# GIGANTEA co-purifying proteins in Arabidopsis rosettes at ZT3 under short days

GIGANTEA (GI) is a large plant-specific protein that links the circadian clock to photoperiodic flowering, largely by binding and stabilising partner proteins. Here GI fused to FLAG and His tags was expressed from the constitutive 35S promoter in the gi-2 mutant. Rosettes of plants grown in short days (8 h light) were harvested 3 h after dawn, and GI complexes were isolated by tandem affinity purification. The comparison is with the same purification from untagged wild-type Col-0 rosettes collected at several times of day.

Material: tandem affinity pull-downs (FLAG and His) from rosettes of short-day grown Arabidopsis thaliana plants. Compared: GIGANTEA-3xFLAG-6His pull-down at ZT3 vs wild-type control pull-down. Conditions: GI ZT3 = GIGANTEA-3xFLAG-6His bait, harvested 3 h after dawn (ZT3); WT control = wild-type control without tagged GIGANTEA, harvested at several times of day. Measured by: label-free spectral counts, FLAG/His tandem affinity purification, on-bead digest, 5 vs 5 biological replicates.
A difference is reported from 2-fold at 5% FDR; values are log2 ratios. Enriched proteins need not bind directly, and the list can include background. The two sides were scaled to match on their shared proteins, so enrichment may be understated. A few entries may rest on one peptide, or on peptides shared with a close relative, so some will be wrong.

Of 659 proteins tested, 5 were enriched.

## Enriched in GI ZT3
GI (Protein GIGANTEA): +5.3, q=0.002; ADO1 (Adagio protein 1): +5.2, q=6e-05.

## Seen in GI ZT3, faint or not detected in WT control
ADO2 (Adagio protein 2): 5/5 replicates; UBP12 (Ubiquitin C-terminal hydrolase 12): 5/5 replicates; RPS27AA (Ubiquitin-ribosomal protein eS31z fusion protein): 5/5 replicates.

Besides GI itself, enriched proteins include ZEITLUPE (ADO1) and LKP2 (ADO2), blue-light-sensing F-box proteins that bind GI directly, together with the deubiquitinase UBP12 and ubiquitin. Because the tagged GI is driven by a constitutive promoter, its amount does not follow the native daily rhythm of GI.